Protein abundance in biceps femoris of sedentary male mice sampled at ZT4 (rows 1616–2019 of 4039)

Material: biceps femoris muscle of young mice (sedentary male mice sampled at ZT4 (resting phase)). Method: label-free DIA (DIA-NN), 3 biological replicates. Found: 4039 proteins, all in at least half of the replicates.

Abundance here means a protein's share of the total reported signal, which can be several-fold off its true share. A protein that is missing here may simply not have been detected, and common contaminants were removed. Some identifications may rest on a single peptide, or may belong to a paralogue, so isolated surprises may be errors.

1616. Eri3 ERI1 exoribonuclease 3	12 ppm
1617. Prkag3 5'-AMP-activated protein kinase subunit gamma-3	12 ppm
1618. Fermt2 Fermitin family homolog 2	12 ppm
1619. Tial1 Nucleolysin TIAR	12 ppm
1620. Prxl2a Peroxiredoxin-like 2A	12 ppm
1621. Mcu Calcium uniporter protein, mitochondrial	12 ppm
1622. Kpna1 Importin subunit alpha-5	12 ppm
1623. Usp7 Ubiquitin carboxyl-terminal hydrolase 7	12 ppm
1624. Vbp1 Prefoldin subunit 3	12 ppm
1625. Myl9 Myosin regulatory light polypeptide 9	12 ppm
1626. Myh14 Myosin-14	12 ppm
1627. Pdk4 [Pyruvate dehydrogenase (acetyl-transferring)] kinase isozyme 4, mitochondrial	12 ppm
1628. Scfd1 Sec1 family domain-containing protein 1	12 ppm
1629. Ddah2 Putative hydrolase DDAH2	12 ppm
1630. Cbr4 3-oxoacyl-[acyl-carrier-protein] reductase	12 ppm
1631. Mat2b Methionine adenosyltransferase 2 subunit beta	12 ppm
1632. Rhot1 Mitochondrial Rho GTPase 1	12 ppm
1633. Rrbp1 Ribosome-binding protein 1	12 ppm
1634. Vps36 Vacuolar protein-sorting-associated protein 36	12 ppm
1635. Cat Catalase	12 ppm
1636. Usp4 Ubiquitin carboxyl-terminal hydrolase 4	12 ppm
1637. Inppl1 Phosphatidylinositol 3,4,5-trisphosphate 5-phosphatase 2	12 ppm
1638. Nudt4 Diphosphoinositol polyphosphate phosphohydrolase 2	12 ppm
1639. Srsf2 Serine/arginine-rich splicing factor 2	12 ppm
1640. Samhd1 Deoxynucleoside triphosphate triphosphohydrolase SAMHD1	12 ppm
1641. Slc25a31 ADP/ATP translocase 4	12 ppm
1642. Cops8 COP9 signalosome complex subunit 8	12 ppm
1643. Tfg PB1 domain-containing protein	12 ppm
1644. Sccpdh Saccharopine dehydrogenase-like oxidoreductase	12 ppm
1645. Vkorc1l1 Vitamin K epoxide reductase complex subunit 1-like protein 1	12 ppm
1646. Ppme1 Protein phosphatase methylesterase 1	12 ppm
1647. Grn Progranulin	12 ppm
1648. Pcyox1 Prenylcysteine oxidase 1	12 ppm
1649. Pef1 Peflin	12 ppm
1650. Atad3a ATPase family AAA domain-containing protein 3A	12 ppm
1651. Atxn2l Ataxin 2-like	12 ppm
1652. Sbds Ribosome maturation protein SBDS	12 ppm
1653. Eif4g2 Eukaryotic translation initiation factor 4 gamma 2	12 ppm
1654. Sh3bgrl Adapter Sh3bgrl	12 ppm
1655. Sun2 SUN domain-containing protein 2	12 ppm
1656. Eif4h Eukaryotic translation initiation factor 4H	12 ppm
1657. Smtn Smoothelin	12 ppm
1658. Snx5 Sorting nexin-5	12 ppm
1659. Slc44a2 Choline transporter-like protein 2	12 ppm
1660. Ptgr2 Prostaglandin reductase 2	12 ppm
1661. Ccdc43 Coiled-coil domain-containing protein 43	12 ppm
1662. Chmp4b Charged multivesicular body protein 4b	12 ppm
1663. Cd9 CD9 antigen	12 ppm
1664. Atp2b1 Plasma membrane calcium-transporting ATPase 1	12 ppm
1665. Mapre1 Microtubule-associated protein RP/EB family member 1	12 ppm
1666. Itga7 Integrin alpha-7	12 ppm
1667. Mars1 Methionine--tRNA ligase, cytoplasmic	12 ppm
1668. Mapre2 Microtubule-associated protein RP/EB family member 2	12 ppm
1669. Gpt2 Alanine aminotransferase 2	12 ppm
1670. Tmt1a UbiE1	12 ppm
1671. Hdgf Hepatoma-derived growth factor	12 ppm
1672. Myh15 Myosin, heavy chain 15	12 ppm
1673. Apoe Apolipoprotein E	12 ppm
1674. Tnnt1 Troponin T, slow skeletal muscle	12 ppm
1675. Dpep1 Dipeptidase 1	12 ppm
1676. Adhfe1 Hydroxyacid-oxoacid transhydrogenase, mitochondrial	12 ppm
1677. Cfd Complement factor D	12 ppm, seen in 2 of 3
1678. Erp29 Endoplasmic reticulum resident protein 29	12 ppm
1679. Mapk3 Mitogen-activated protein kinase 3	12 ppm
1680. Jpt1 Jupiter microtubule associated homolog 1	12 ppm
1681. Pcyt2 Ethanolamine-phosphate cytidylyltransferase	12 ppm
1682. Rab35 Ras-related protein Rab-35	11 ppm
1683. Mcee Methylmalonyl-CoA epimerase, mitochondrial	11 ppm
1684. Pgm3 Phosphoacetylglucosamine mutase	11 ppm
1685. Ddx3x ATP-dependent RNA helicase DDX3X	11 ppm
1686. Ccdc134 Coiled-coil domain-containing protein 134	11 ppm
1687. Btf3l4 Transcription factor BTF3 homolog 4	11 ppm
1688. Irgm1 Immunity-related GTPase family M protein 1	11 ppm
1689. Ensa Alpha-endosulfine	11 ppm
1690. Glrx5 Glutaredoxin-related protein 5, mitochondrial	11 ppm
1691. Cpq Carboxypeptidase Q	11 ppm
1692. Dynlrb1 Dynein light chain roadblock-type 1	11 ppm
1693. Map2k3 Dual specificity mitogen-activated protein kinase kinase 3	11 ppm
1694. Ppm1f Protein phosphatase 1F	11 ppm
1695. Rab21 Ras-related protein Rab-21	11 ppm
1696. Dnajb12 DnaJ homolog subfamily B member 12	11 ppm
1697. Tns1 Tensin-1	11 ppm
1698. Nlrx1 NLR family member X1	11 ppm
1699. Snx3 Sorting nexin-3	11 ppm
1700. Rab11fip5 Rab11 family-interacting protein 5	11 ppm
1701. Cul2 Cullin-2	11 ppm
1702. Q9D8L4 Ig-like domain-containing protein	11 ppm
1703. Suox Sulfite oxidase, mitochondrial	11 ppm
1704. Tnpo1 Transportin-1	11 ppm
1705. Tnni1 Troponin I, slow skeletal muscle	11 ppm
1706. Hspa2 Heat shock-related 70 kDa protein 2	11 ppm
1707. Smim13 Small integral membrane protein 13	11 ppm
1708. Gpaa1 GPI-anchor transamidase component GPAA1	11 ppm
1709. Lasp1 LIM and SH3 domain protein 1	11 ppm
1710. Nln Neurolysin, mitochondrial	11 ppm
1711. Fbn2 Fibrillin-2	11 ppm, seen in 2 of 3
1712. Sirt2 NAD-dependent protein deacetylase sirtuin-2	11 ppm
1713. Fdx1 Adrenodoxin, mitochondrial	11 ppm
1714. Preb Guanine nucleotide-exchange factor SEC12	11 ppm
1715. Abcf1 ATP-binding cassette sub-family F member 1	11 ppm
1716. Adi1 Acireductone dioxygenase	11 ppm
1717. Psmb5 Proteasome subunit beta type-5	11 ppm
1718. Nmt1 Glycylpeptide N-tetradecanoyltransferase 1	11 ppm
1719. Atp13a1 Endoplasmic reticulum transmembrane helix translocase	11 ppm
1720. Scoc Short coiled-coil protein	11 ppm
1721. Babam1 BRISC and BRCA1-A complex member 1	11 ppm
1722. Stk39 STE20/SPS1-related proline-alanine-rich protein kinase	11 ppm
1723. Stx7 Syntaxin-7	11 ppm
1724. As3mt Arsenite methyltransferase	11 ppm
1725. Cenpv Centromere protein V	11 ppm
1726. Glg1 Golgi apparatus protein 1	11 ppm
1727. Rnf7l RING-box protein 2	11 ppm
1728. Puf60 Poly(U)-binding-splicing factor PUF60	11 ppm
1729. Steap4 Metalloreductase STEAP4	11 ppm
1730. Prpf19 Pre-mRNA-processing factor 19	11 ppm
1731. Slc3a2 Amino acid transporter heavy chain SLC3A2	11 ppm
1732. Apoc1 Apolipoprotein C-I	11 ppm
1733. Dnajc8 DnaJ homolog subfamily C member 8	11 ppm
1734. Plcd1 1-phosphatidylinositol 4,5-bisphosphate phosphodiesterase delta-1	11 ppm
1735. Map1lc3a Microtubule-associated protein 1 light chain 3 alpha	11 ppm
1736. Ces1c Carboxylesterase 1C	11 ppm
1737. Mief2 Mitochondrial dynamics protein MID49	11 ppm
1738. Nif3l1 NIF3-like protein 1	11 ppm
1739. Myl4 Myosin, light polypeptide 4	11 ppm
1740. Cdipt CDP-diacylglycerol--inositol 3-phosphatidyltransferase	11 ppm
1741. Mtfp1 Mitochondrial fission process protein 1	11 ppm
1742. Tom1l2 TOM1-like protein 2	11 ppm
1743. Dnajc3 DnaJ homolog subfamily C member 3	11 ppm
1744. Ap1m1 AP-1 complex subunit mu-1	11 ppm
1745. Napg Gamma-soluble NSF attachment protein	11 ppm
1746. Eif2s2 Eukaryotic translation initiation factor 2 subunit 2	11 ppm
1747. Srp72 Signal recognition particle subunit SRP72	11 ppm
1748. Lancl2 LanC-like protein 2	11 ppm
1749. Dnaja3 DnaJ homolog subfamily A member 3, mitochondrial	11 ppm
1750. Ighg3 Immunoglobulin heavy constant gamma 3	11 ppm
1751. Ufm1 Ubiquitin-fold modifier 1	11 ppm, seen in 2 of 3
1752. Tcof1 Treacle protein	10 ppm
1753. Map1lc3b Microtubule-associated protein 1 light chain 3 beta	10 ppm
1754. Hnrnpd Heterogeneous nuclear ribonucleoprotein D0	10 ppm
1755. Usp24 Ubiquitin carboxyl-terminal hydrolase 24	10 ppm
1756. Ist1 IST1 homolog	10 ppm
1757. Szrd1 SUZ RNA-binding domain-containing	10 ppm
1758. Vps26b Vacuolar protein sorting-associated protein 26B	10 ppm
1759. Phgdh D-3-phosphoglycerate dehydrogenase	10 ppm
1760. Rap1gap2 Rap1 GTPase-activating protein 2	10 ppm, seen in 2 of 3
1761. Ppp5c Serine/threonine-protein phosphatase 5	10 ppm
1762. Lama4 Laminin subunit alpha-4	10 ppm
1763. Mecr Enoyl-[acyl-carrier-protein] reductase, mitochondrial	10 ppm
1764. Ttll12 Tubulin--tyrosine ligase-like protein 12	10 ppm
1765. Eif2b4 Translation initiation factor eIF2B subunit delta	10 ppm
1766. Rars2 Probable arginine--tRNA ligase, mitochondrial	10 ppm, seen in 2 of 3
1767. Gcdh Glutaryl-CoA dehydrogenase, mitochondrial	10 ppm
1768. Hnrnph2 Heterogeneous nuclear ribonucleoprotein H2	10 ppm
1769. Rpl28 Large ribosomal subunit protein eL28	10 ppm
1770. Myo18b Myosin XVIIIb	10 ppm
1771. Stk38 Serine/threonine-protein kinase 38	10 ppm
1772. Acad11 Acyl-CoA dehydrogenase family member 11	10 ppm
1773. Sec13 Protein SEC13 homolog	10 ppm
1774. Fn3krp Ketosamine-3-kinase	10 ppm, seen in 2 of 3
1775. Mrrf Ribosome-recycling factor, mitochondrial	10 ppm
1776. Cd163 Scavenger receptor cysteine-rich type 1 protein M130	10 ppm
1777. Pon2 Serum paraoxonase/arylesterase 2	10 ppm
1778. Mrpl39 Large ribosomal subunit protein mL39	10 ppm
1779. Fbxo40 F-box only protein 40	10 ppm
1780. Tma7 Translation machinery-associated protein 7	10 ppm
1781. Rpl24 Large ribosomal subunit protein eL24	10 ppm
1782. Limch1 LIM and calponin homology domains 1	10 ppm
1783. Skic3 Superkiller complex protein 3	10 ppm
1784. Cacng6 Voltage-dependent calcium channel gamma-6 subunit	10 ppm
1785. Plin1 Perilipin-1	10 ppm
1786. Mocs2 Molybdopterin synthase catalytic subunit	10 ppm
1787. Anp32a Acidic leucine-rich nuclear phosphoprotein 32 family member A	10 ppm
1788. Sarnp SAP domain-containing ribonucleoprotein	10 ppm
1789. Lars2 Probable leucine--tRNA ligase, mitochondrial	10 ppm
1790. Ntmt1 N-terminal Xaa-Pro-Lys N-methyltransferase 1	10 ppm
1791. Tardbp TAR DNA-binding protein 43	10 ppm
1792. Mtor Serine/threonine-protein kinase mTOR	10 ppm
1793. Ado 2-aminoethanethiol dioxygenase	10 ppm
1794. Coro1b Coronin-1B	10 ppm
1795. Mtln Mitoregulin	10 ppm, seen in 2 of 3
1796. Stt3b Dolichyl-diphosphooligosaccharide--protein glycosyltransferase subunit STT3B	10 ppm
1797. Acp6 Lysophosphatidic acid phosphatase type 6	10 ppm
1798. Nedd1 Protein NEDD1	10 ppm, seen in 2 of 3
1799. Eif5b Eukaryotic translation initiation factor 5B	10 ppm
1800. Dnajc7 DnaJ homolog subfamily C member 7	10 ppm
1801. Psme2 Proteasome activator complex subunit 2	10 ppm
1802. Tmed7 Transmembrane emp24 domain-containing protein 7	9.9 ppm
1803. Pdlim1 PDZ and LIM domain protein 1	9.9 ppm
1804. Hyou1 Hypoxia up-regulated protein 1	9.9 ppm
1805. Itih2 Inter-alpha-trypsin inhibitor heavy chain H2	9.9 ppm
1806. Niban1 Protein Niban 1	9.9 ppm
1807. Mapk9 Stress-activated protein kinase JNK	9.9 ppm
1808. Skp1 S-phase kinase-associated protein 1	9.9 ppm
1809. Esyt2 Extended synaptotagmin-2	9.9 ppm
1810. Eif3l Eukaryotic translation initiation factor 3 subunit L	9.8 ppm
1811. Rab22a Ras-related protein Rab-22A	9.8 ppm
1812. Snrpd3 Small nuclear ribonucleoprotein Sm D3	9.8 ppm
1813. Iqgap1 Ras GTPase-activating-like protein IQGAP1	9.8 ppm
1814. Timm9 Mitochondrial import inner membrane translocase subunit Tim9	9.8 ppm
1815. Eci2 Enoyl-CoA delta isomerase 2	9.8 ppm
1816. Itgb2 Integrin beta-2	9.8 ppm
1817. Ube2k Ubiquitin-conjugating enzyme E2 K	9.8 ppm
1818. Nck2 Cytoplasmic protein NCK2	9.8 ppm
1819. Aspscr1 Tether containing UBX domain for GLUT4	9.8 ppm
1820. Pam16 Mitochondrial import inner membrane translocase subunit TIM16	9.7 ppm
1821. Ppic Peptidyl-prolyl cis-trans isomerase C	9.7 ppm
1822. Etf1 Eukaryotic peptide chain release factor subunit 1	9.7 ppm
1823. Srpra Signal recognition particle receptor subunit alpha	9.7 ppm
1824. Tmx2 Thioredoxin-related transmembrane protein 2	9.7 ppm
1825. Reep1 Receptor expression-enhancing protein	9.7 ppm
1826. Tmem38b Trimeric intracellular cation channel type B	9.7 ppm
1827. Dap Death-associated protein 1	9.7 ppm, seen in 2 of 3
1828. HC MAb 110 heavy chain	9.7 ppm
1829. Trim55 Tripartite motif-containing 55	9.7 ppm
1830. Gorasp2 Golgi reassembly-stacking protein 2	9.7 ppm
1831. Mrps27 Small ribosomal subunit protein mS27	9.6 ppm
1832. Dnajc11 DnaJ homolog subfamily C member 11	9.6 ppm
1833. Ubl4a Ubiquitin-like protein 4A	9.6 ppm
1834. Sec31a Protein transport protein Sec31A	9.6 ppm
1835. Enpp4 Bis(5'-adenosyl)-triphosphatase enpp4	9.6 ppm
1836. Prpsap1 Phosphoribosyl pyrophosphate synthetase-associated protein 1	9.6 ppm
1837. Prpsap2 Phosphoribosyl pyrophosphate synthase-associated protein 2	9.6 ppm
1838. Ubl5 Ubiquitin-like protein 5	9.6 ppm
1839. Ranbp1 Ran-specific GTPase-activating protein	9.6 ppm
1840. Uqcc1 Ubiquinol-cytochrome c reductase complex assembly factor 1	9.5 ppm
1841. Sh3glb2 Endophilin-B2	9.5 ppm
1842. Ywhaq 14-3-3 protein theta	9.5 ppm
1843. Nenf Neudesin	9.5 ppm
1844. Cul1 Cullin-1	9.5 ppm
1845. Cc2d1b Coiled-coil and C2 domain-containing protein 1B	9.5 ppm
1846. Ganab Neutral alpha-glucosidase AB	9.5 ppm
1847. Rraga Ras-related GTP-binding protein A	9.4 ppm
1848. Gpihbp1 Glycosylphosphatidylinositol-anchored high density lipoprotein-binding protein 1	9.4 ppm
1849. Dlg1 Disks large homolog 1	9.4 ppm
1850. Dnm3 Dynamin-3	9.4 ppm
1851. Ubqln1 Ubiquilin-1	9.4 ppm
1852. Fahd1 Oxaloacetate tautomerase FAHD1, mitochondrial	9.4 ppm
1853. Armc6 Armadillo repeat-containing protein 6	9.4 ppm
1854. Abcb8 Mitochondrial potassium channel ATP-binding subunit	9.4 ppm
1855. Pgm5 Phosphoglucomutase-like protein 5	9.4 ppm
1856. Ap2m1 AP-2 complex subunit mu	9.4 ppm
1857. Hint3 Adenosine 5'-monophosphoramidase HINT3	9.4 ppm
1858. Dcaf6 DDB1 and CUL4 associated factor 6	9.4 ppm
1859. Phospho1 Phosphoethanolamine/phosphocholine phosphatase	9.3 ppm
1860. Cav2 Caveolin-2	9.3 ppm
1861. Micos10 MICOS complex subunit Mic10	9.3 ppm
1862. Timm8a1 Mitochondrial import inner membrane translocase subunit Tim8 A	9.3 ppm
1863. Snrpf Small nuclear ribonucleoprotein F	9.3 ppm
1864. Fxn Frataxin, mitochondrial	9.3 ppm
1865. Sgta Small glutamine-rich tetratricopeptide repeat-containing protein alpha	9.3 ppm
1866. Arl3 ADP-ribosylation factor-like protein 3	9.3 ppm
1867. Ilf2 Interleukin enhancer-binding factor 2	9.3 ppm
1868. Serpinf1 Pigment epithelium-derived factor	9.3 ppm
1869. Rrm2b Ribonucleoside-diphosphate reductase subunit M2 B	9.2 ppm
1870. Borcs7 BLOC-1-related complex subunit 7	9.2 ppm
1871. Lgals3 Galectin-3	9.2 ppm
1872. Top3b DNA topoisomerase 3-beta-1	9.2 ppm
1873. Ctbp1 C-terminal-binding protein 1	9.1 ppm
1874. Rras2 Ras-related protein R-Ras2	9.1 ppm
1875. Tbc1d1 TBC1 domain family member 1	9.1 ppm
1876. Serpinb1a Leukocyte elastase inhibitor A	9.1 ppm
1877. Rras Ras-related protein R-Ras	9.1 ppm
1878. FAM120A Constitutive coactivator of PPAR-gamma-like protein 1	9.1 ppm
1879. Afg3l2 Mitochondrial inner membrane m-AAA protease component AFG3L2	9.1 ppm
1880. Hook3 Protein Hook homolog 3	9.1 ppm
1881. Gda Guanine deaminase	9 ppm
1882. Vps13a Intermembrane lipid transfer protein VPS13A	9 ppm
1883. Edc4 Enhancer of mRNA-decapping protein 4	9 ppm
1884. Polr2h DNA-directed RNA polymerases I, II, and III subunit RPABC3	9 ppm
1885. Pin1 Peptidyl-prolyl cis-trans isomerase NIMA-interacting 1	9 ppm
1886. Rrn3 RNA polymerase I-specific transcription initiation factor RRN3	9 ppm, seen in 2 of 3
1887. Ctps1 CTP synthase 1	9 ppm
1888. Aldh1l1 Cytosolic 10-formyltetrahydrofolate dehydrogenase	9 ppm
1889. Gm56451 Predicted gene, 56451	9 ppm
1890. Lrrc47 Leucine-rich repeat-containing protein 47	9 ppm
1891. Bzw1 eIF5-mimic protein 2	8.9 ppm
1892. Parp3 Protein mono-ADP-ribosyltransferase PARP3	8.9 ppm
1893. Epm2a Laforin	8.9 ppm
1894. Usp10 Ubiquitin carboxyl-terminal hydrolase 10	8.9 ppm
1895. Pabpc1 Polyadenylate-binding protein 1	8.9 ppm
1896. Atpaf1 ATP synthase mitochondrial F1 complex assembly factor 1	8.9 ppm
1897. Fus RNA-binding protein FUS	8.9 ppm
1898. Fars2 Phenylalanine--tRNA ligase, mitochondrial	8.9 ppm, seen in 2 of 3
1899. Itgb1bp2 Integrin beta-1-binding protein 2	8.9 ppm
1900. Ruvbl2 RuvB-like 2	8.9 ppm
1901. Syne1 Nesprin-1	8.9 ppm
1902. Col4a3 Collagen alpha-3(IV) chain	8.9 ppm, seen in 2 of 3
1903. S100a11 Protein S100-A11	8.8 ppm
1904. Mrps30 Large ribosomal subunit protein mL65	8.8 ppm
1905. Cpne1 Copine-1	8.8 ppm
1906. Rexo2 Oligoribonuclease, mitochondrial	8.8 ppm
1907. Naa25 N-alpha-acetyltransferase 25, NatB auxiliary subunit	8.8 ppm
1908. Drg2 Developmentally-regulated GTP-binding protein 2	8.8 ppm
1909. Il1rap Interleukin-1 receptor accessory protein	8.8 ppm
1910. Lyrm7 Complex III assembly factor LYRM7	8.8 ppm
1911. Ufl1 E3 UFM1-protein ligase 1	8.8 ppm
1912. Q61933 Myosin heavy chain	8.8 ppm
1913. Dhrs7 Dehydrogenase/reductase SDR family member 7	8.8 ppm
1914. Rabggta Geranylgeranyl transferase type-2 subunit alpha	8.8 ppm
1915. Bcap29 B-cell receptor-associated protein 29	8.7 ppm
1916. Slc25a13 Electrogenic aspartate/glutamate antiporter SLC25A13, mitochondrial	8.7 ppm, seen in 2 of 3
1917. Cfh Complement factor H	8.7 ppm
1918. Edf1 Endothelial differentiation-related factor 1	8.7 ppm
1919. Hnrnpul2 Heterogeneous nuclear ribonucleoprotein U-like protein 2	8.7 ppm
1920. Vtn Vitronectin	8.7 ppm
1921. Chkb Choline/ethanolamine kinase	8.7 ppm
1922. Cd5l CD5 antigen-like	8.7 ppm
1923. Lsmem2 Leucine-rich single-pass membrane protein 2	8.7 ppm
1924. Tmem161a Transmembrane protein 161A	8.7 ppm
1925. Lclat1 Lysocardiolipin acyltransferase 1	8.7 ppm
1926. Alyref THO complex subunit 4	8.7 ppm
1927. Ddx21 Nucleolar RNA helicase 2	8.7 ppm
1928. Myof Myoferlin	8.6 ppm
1929. Acss1 Acetyl-coenzyme A synthetase 2-like, mitochondrial	8.6 ppm
1930. Ndufaf5 Arginine-hydroxylase NDUFAF5, mitochondrial	8.6 ppm
1931. Csf1r Macrophage colony-stimulating factor 1 receptor	8.6 ppm
1932. Ppp2r5a Serine/threonine-protein phosphatase 2A 56 kDa regulatory subunit alpha isoform	8.6 ppm
1933. Rpl29 Large ribosomal subunit protein eL29	8.6 ppm
1934. Copa Coatomer subunit alpha	8.6 ppm
1935. Trappc4 Trafficking protein particle complex subunit 4	8.6 ppm
1936. Ap1b1 AP-1 complex subunit beta-1	8.6 ppm
1937. Nrbp1 Nuclear receptor-binding protein	8.5 ppm
1938. Setd3 Actin-histidine N-methyltransferase	8.5 ppm
1939. Hikeshi Protein Hikeshi	8.5 ppm
1940. Hras GTPase HRas	8.5 ppm
1941. Slc2a4 Solute carrier family 2, facilitated glucose transporter member 4	8.5 ppm
1942. Rpl26 Large ribosomal subunit protein uL24	8.5 ppm
1943. Rcn1 Reticulocalbin-1	8.5 ppm
1944. Sec24c SEC24 homolog C, COPII coat complex component	8.5 ppm
1945. Tmed9 Transmembrane emp24 domain-containing protein 9	8.5 ppm
1946. Ifitm3 Interferon-induced transmembrane protein 3	8.5 ppm
1947. Rbbp9 Serine hydrolase RBBP9	8.5 ppm
1948. Slc25a1 Tricarboxylate transport protein, mitochondrial	8.4 ppm
1949. Eepd1 Endonuclease/exonuclease/phosphatase family domain-containing protein 1	8.4 ppm
1950. Gsta4 Glutathione S-transferase A4	8.4 ppm
1951. Qki KH domain-containing RNA-binding protein QKI	8.4 ppm
1952. Copb2 Coatomer subunit beta'	8.4 ppm
1953. Mrps36 Mitochondrial ribosomal protein S36	8.4 ppm
1954. Clpb Mitochondrial disaggregase	8.4 ppm
1955. Vat1 Synaptic vesicle membrane protein VAT-1 homolog	8.4 ppm
1956. Dhrs7b Dehydrogenase/reductase SDR family member 7B	8.4 ppm
1957. Gclm Glutamate--cysteine ligase regulatory subunit	8.4 ppm
1958. Ubap2l Ubiquitin-associated protein 2-like	8.4 ppm
1959. Picalm Phosphatidylinositol-binding clathrin assembly protein	8.4 ppm
1960. Rpl21 Large ribosomal subunit protein eL21	8.4 ppm
1961. Vamp7 Vesicle-associated membrane protein 7	8.4 ppm
1962. Micu3 Calcium uptake protein 3, mitochondrial	8.4 ppm
1963. Ppp1r2 Protein phosphatase inhibitor 2	8.4 ppm
1964. Minpp1 Multiple inositol polyphosphate phosphatase 1	8.4 ppm
1965. Nrdc Nardilysin	8.4 ppm
1966. Bles03 UPF0696 protein C11orf68 homolog	8.3 ppm
1967. Selenof Selenoprotein F	8.3 ppm
1968. Atad1 Outer mitochondrial transmembrane helix translocase	8.3 ppm
1969. Mipep Mitochondrial intermediate peptidase	8.3 ppm
1970. Hebp1 Heme-binding protein 1	8.3 ppm
1971. Pals2 Protein PALS2	8.3 ppm
1972. Cfi Complement factor I	8.3 ppm
1973. Stxbp3 Syntaxin-binding protein 3	8.3 ppm
1974. Xpo1 Exportin-1	8.3 ppm
1975. Atg4a Cysteine protease ATG4A	8.3 ppm, seen in 2 of 3
1976. Mrpl4 Large ribosomal subunit protein uL4m	8.3 ppm
1977. Jagn1 Protein jagunal homolog 1	8.3 ppm
1978. Tbc1d4 TBC1 domain family member 4	8.3 ppm
1979. Rabggtb Geranylgeranyl transferase type-2 subunit beta	8.3 ppm
1980. Nudt16 U8 snoRNA-decapping enzyme	8.2 ppm
1981. Itih3 Inter-alpha-trypsin inhibitor heavy chain H3	8.2 ppm
1982. Caprin1 Caprin-1	8.2 ppm
1983. Dffa DNA fragmentation factor subunit alpha	8.2 ppm
1984. Cdc37 Hsp90 co-chaperone Cdc37	8.2 ppm
1985. Narf Nuclear prelamin A recognition factor	8.2 ppm
1986. Col12a1 Collagen alpha-1(XII) chain	8.2 ppm
1987. Skt Sickle tail protein	8.2 ppm
1988. Cpne3 Copine-3	8.2 ppm
1989. Lyrm4 LYR motif-containing protein 4	8.2 ppm
1990. Nap1l1 Nucleosome assembly protein 1-like 1	8.1 ppm
1991. Lsm3 U6 snRNA-associated Sm-like protein LSm3	8.1 ppm
1992. Orm1 Alpha-1-acid glycoprotein 1	8.1 ppm
1993. Adck1 AarF domain-containing protein kinase 1	8.1 ppm
1994. Ipo4 Importin-4	8.1 ppm
1995. Bcs1l Mitochondrial chaperone BCS1	8.1 ppm
1996. Mrps23 Small ribosomal subunit protein mS23	8.1 ppm
1997. Ctsl Cathepsin L	8.1 ppm
1998. Ftl1 Ferritin	8.1 ppm
1999. Sf3b3 Splicing factor 3B subunit 3	8.1 ppm
2000. Sgpl1 Sphingosine-1-phosphate lyase 1	8.1 ppm
2001. Clic1 Chloride intracellular channel protein 1	8 ppm
2002. Nhlrc2 NHL repeat-containing protein 2	8 ppm
2003. Hsd17b11 Estradiol 17-beta-dehydrogenase 11	8 ppm
2004. Lrrc39 Leucine-rich repeat-containing protein 39	8 ppm
2005. Cald1 Caldesmon 1	8 ppm
2006. Txndc17 Thioredoxin domain-containing protein 17	8 ppm
2007. Dap3 Small ribosomal subunit protein mS29	8 ppm
2008. Ptcd3 Small ribosomal subunit protein mS39	8 ppm
2009. S100a4 Protein S100-A4	8 ppm
2010. Q8WUR0 Protein C19orf12 homolog	7.9 ppm
2011. Tsfm Elongation factor Ts, mitochondrial	7.9 ppm
2012. Crip2 Cysteine-rich protein 2	7.9 ppm
2013. Lamtor3 Ragulator complex protein LAMTOR3	7.9 ppm
2014. Smg9 Nonsense-mediated mRNA decay factor SMG9	7.9 ppm
2015. Eif1ax Eukaryotic translation initiation factor 1A, X-chromosomal	7.9 ppm
2016. Exoc2 Exocyst complex component 2	7.9 ppm, seen in 2 of 3
2017. Clec10a C-type lectin domain family 10 member A	7.9 ppm
2018. Fbl rRNA 2'-O-methyltransferase fibrillarin	7.9 ppm
2019. Acsl4 Long-chain-fatty-acid--CoA ligase 4	7.8 ppm